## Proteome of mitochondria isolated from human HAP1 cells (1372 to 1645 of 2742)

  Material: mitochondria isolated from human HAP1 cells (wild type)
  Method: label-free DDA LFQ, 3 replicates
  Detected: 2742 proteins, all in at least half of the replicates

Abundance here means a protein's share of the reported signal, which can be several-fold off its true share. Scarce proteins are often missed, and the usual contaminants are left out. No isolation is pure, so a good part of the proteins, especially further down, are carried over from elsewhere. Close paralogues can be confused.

symbol,share (ppm),found_in
GPC3,75,3/3
MRTO4,75,3/3
PVR,75,3/3
MTFR1,75,3/3
SLC16A3,75,3/3
XPO1,75,3/3
ELOC,75,3/3
PRPS1,75,3/3
RUVBL2,75,3/3
SRSF1,74,3/3
VPS35,74,3/3
GTPBP6,74,3/3
CAD,74,3/3
NHERF1,74,3/3
PLOD2,74,3/3
RBM8A,74,3/3
TMEM242,74,3/3
METTL17,74,3/3
ACLY,74,3/3
PSAT1,73,3/3
SMC1A,73,3/3
NTPCR,73,3/3
SPART,73,3/3
GTPBP3,73,3/3
PTPN9,73,3/3
LPCAT1,73,3/3
ACTR2,73,3/3
PEG10,73,3/3
ITGA2,73,3/3
MYO10,72,3/3
HAGH,72,3/3
OXSM,72,3/3
UPF1,72,3/3
FABP5,72,3/3
CIRBP,72,3/3
SEC13,71,3/3
FAHD2A,71,3/3
CRELD2,71,3/3
CLPTM1L,71,3/3
COQ7,71,3/3
BZW2,71,3/3
ATP1A3,71,3/3
FARSB,71,3/3
STARD7,71,3/3
NHERF2,70,3/3
DENR,70,2/3
EIF3J,70,3/3
PEX11B,70,3/3
TJP1,70,3/3
SLC25A46,70,3/3
RPS27L,70,2/3
TRMT61B,70,3/3
GBA1,69,3/3
CHCHD5,69,2/3
PUF60,69,3/3
CBS,69,3/3
PTDSS1,69,3/3
TRNT1,69,3/3
GPX4,69,3/3
MTARC1,69,3/3
PDCD6IP,69,3/3
ATIC,69,3/3
ZC3HAV1,69,3/3
AP1B1,69,3/3
CUTA,69,3/3
DYNC1LI1,69,3/3
TXNDC15,69,3/3
GCN1,69,3/3
DNAJC3,69,3/3
POLG2,69,3/3
PCLAF,68,2/3
CBR4,68,3/3
SRSF6,68,3/3
ATP2B4,68,3/3
SCPEP1,68,3/3
DMAC2,68,3/3
TXNRD2,68,3/3
RAP2B,68,3/3
SDF4,68,3/3
PISD,68,3/3
SLC12A2,68,3/3
RETSAT,68,3/3
RPUSD3,68,3/3
CDC37,68,3/3
CTSA,67,3/3
PRMT1,67,3/3
TEFM,67,3/3
STX4,67,3/3
FAM210A,67,3/3
ERLIN1,67,3/3
LIPA,66,3/3
PDSS2,66,3/3
PSMC6,66,3/3
TARDBP,66,3/3
MFN1,66,3/3
ACOT8,66,3/3
DNASE2,66,3/3
KNTC1,66,3/3
DRG1,66,3/3
MAT2A,66,3/3
SLC30A1,66,3/3
GNAI1,66,3/3
GART,66,3/3
ELOB,66,3/3
TFCP2,65,2/3
PLEC,65,3/3
NASP,65,3/3
TMUB1,65,3/3
CAP1,65,3/3
CAPZB,65,3/3
GLB1,65,3/3
PON2,65,3/3
GFER,65,2/3
EIF1AX/EIF1AY,65,3/3
FASTKD1,65,3/3
DHX15,64,3/3
API5,64,3/3
PCCB,64,3/3
NUCKS1,64,3/3
USP30,64,3/3
RBM4/RBM4B,64,3/3
NPEPPS,64,3/3
ADGRE5,64,3/3
GPI,64,3/3
RAB24,64,3/3
POU5F1,64,3/3
GNL3,63,3/3
UNG,63,3/3
LARP1,63,3/3
EHD1,63,3/3
PKMYT1,63,3/3
AKR1B1,63,3/3
TMED5,63,3/3
PRPF19,63,3/3
PTGFRN,63,3/3
EPHA2,63,3/3
EIF5B,63,3/3
AIFM2,63,3/3
MRPL51,63,3/3
SUMF2,63,3/3
VBP1,63,3/3
BAZ1B,63,3/3
ATP6AP1,62,3/3
SMC3,62,3/3
KIFC1,62,3/3
NUP35,62,3/3
OSGEPL1,62,3/3
SEH1L,62,3/3
LSR,62,3/3
LYN,62,3/3
CRTAP,62,3/3
FXR1,62,3/3
AP2M1,62,3/3
MRS2,62,3/3
STX17,62,3/3
LIAS,62,3/3
EIF3F,61,3/3
DNM2,61,3/3
CALD1,61,3/3
SDC2,61,3/3
RAD21,61,3/3
PRC1,61,3/3
EIF3L,61,3/3
TRA2B,61,3/3
HDGF,61,3/3
FXYD6,61,3/3
NSUN2,61,3/3
CCDC127,61,3/3
NSF,61,3/3
SORD,61,3/3
RPA2,61,3/3
SCAMP1,61,3/3
RSL1D1,61,2/3
TARS1,61,3/3
BET1L,61,3/3
ATXN2L,61,3/3
GPAT3,60,3/3
PSMD2,60,3/3
TMEM192,60,3/3
NCAPD2,60,3/3
AIMP1,60,3/3
ATP6V1F,60,3/3
GOLGB1,60,3/3
BRI3BP/ARHGEF17,60,3/3
CBR1/CBR3,60,3/3
SELENOF,60,3/3
PALS2,60,3/3
IARS1,60,3/3
SOD2,60,3/3
DYNLL1/DYNLL2,59,3/3
CDS2,59,3/3
PSMB5,59,3/3
TWNK,59,3/3
HMGN1,59,3/3
KIF5B,59,3/3
OCIAD2,59,3/3
MCM3,58,3/3
DHRS4,58,3/3
ABCF2,58,3/3
PSMD6,58,3/3
MTHFS,58,3/3
LNPK,58,3/3
SMCHD1,58,3/3
RANGAP1,58,3/3
GPR89B/GPR89A,58,2/3
TNPO1,58,3/3
CRAT,58,3/3
TTN,58,2/3
COX19,58,3/3
TMT1A,58,3/3
VRK1,58,3/3
DCTN2,58,3/3
PSMD1,58,3/3
IDE,58,3/3
BCKDHB,58,3/3
OXNAD1,58,3/3
NUCB1,58,3/3
EIF3K,57,3/3
PSMD11,57,3/3
FKBP9,57,3/3
SF3B2,57,3/3
ACP2,57,3/3
PDK2,57,2/3
CSNK2A1/CSNK2A3,57,3/3
ALG2,57,3/3
TRUB2,57,3/3
TIMM10B,57,3/3
DNAJA2,57,3/3
FARS2,57,3/3
EXD2,57,3/3
LGALS3BP,57,3/3
SNX2,57,3/3
NCKAP1,57,3/3
GATM,57,3/3
MTFR1L,56,3/3
UBE2V1,56,2/3
CNN2,56,3/3
SLC39A1,56,3/3
TMEM214,56,3/3
UQCC6,56,2/3
ITGA6,56,3/3
SNAP29,56,3/3
VWA8,56,3/3
EFTUD2,56,3/3
COQ8B,56,3/3
CHMP4B,56,3/3
FARP1,56,3/3
ACTN1,56,3/3
GTPBP8,56,3/3
KIF4A,56,3/3
TRIAP1,56,3/3
COX11,56,2/3
SRSF5,55,3/3
AARS1,55,3/3
MCM7,55,3/3
HPRT1,55,3/3
ABHD16A,55,3/3
COQ8A,55,3/3
EIF3E,55,3/3
FLVCR1,55,3/3
TMEM165,55,3/3
UBAP2L,55,3/3
RALB,55,3/3
CYP20A1,55,3/3
GRPEL2,55,3/3
ATP6AP2,54,3/3
SPR,54,3/3
GSK3B,54,3/3
TXLNA,54,3/3
TMTC3,54,3/3
STAU1,54,3/3
TRIM4,54,3/3
TPR,54,3/3
SF3B1,54,3/3